MEBL Membrane protein of ER body-like protein, Arabidopsis thaliana

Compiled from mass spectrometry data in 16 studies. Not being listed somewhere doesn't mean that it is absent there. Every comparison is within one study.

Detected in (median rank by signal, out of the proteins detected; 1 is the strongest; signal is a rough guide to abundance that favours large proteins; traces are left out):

  seedling	#1400 of 5000 (5 studies, 760 to 2400)
  leaf epidermis	#1400 of 3700 (1 study)
  leaf epidermis (Arabidopsis thaliana with Fusarium graminearum)	#1700 of 3600 (1 study)
  root	#3100 of 4800 (3 studies, 2500 to 5300)
  seed	#4700 of 7800 (1 study)

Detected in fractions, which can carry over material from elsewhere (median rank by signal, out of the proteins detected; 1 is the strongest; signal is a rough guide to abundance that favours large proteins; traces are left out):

  root, plasma membrane	#350 of 4800 (1 study)
  inflorescence, nuclei-enriched extract	#840 of 3200 (1 study)

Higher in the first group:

  imbibed (48 h) vs freshly harvested seeds, polysomal fraction, in seeds of Arabidopsis thaliana accession Col-0: 4.1-fold (n=3)
  nitrogen starvation vs control with nitrogen, in Arabidopsis thaliana Col-0 plants: quantified only in nitrogen starvation (n=4)

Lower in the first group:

  Cvi-0 vs Col-0, imbibed seeds, polysomal fraction, in seeds of Arabidopsis thaliana accession Cvi-0 vs seeds of Arabidopsis thaliana accession Col-0: 2.1-fold (n=3)
  24 h white light vs 0 h (etiolated), in whole seedlings of Arabidopsis thaliana Col-0 grown 3 days in the dark: 1.8-fold (n=3)
  48 h white light vs 0 h (etiolated), in whole seedlings of Arabidopsis thaliana Col-0 grown 3 days in the dark: 2.3-fold (n=3)
  72 h white light vs 0 h (etiolated), in whole seedlings of Arabidopsis thaliana Col-0 grown 3 days in the dark: 2.7-fold (n=3)

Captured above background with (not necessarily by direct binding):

  CASP1-TurboID vs plasma membrane TurboID (SYP122), in streptavidin pull-downs from roots of Arabidopsis thaliana seedlings fed biotin: quantified only in CASP1-TurboID (n=3)
  TurboID-YFP-REM1.2 vs Col-0 without TurboID, both in 0.5 M sorbitol for 15 min, in streptavidin pull-downs of biotinylated proteins from five-day-old Arabidopsis thaliana seedlings: quantified only in REM1.2 sorbitol (n=3)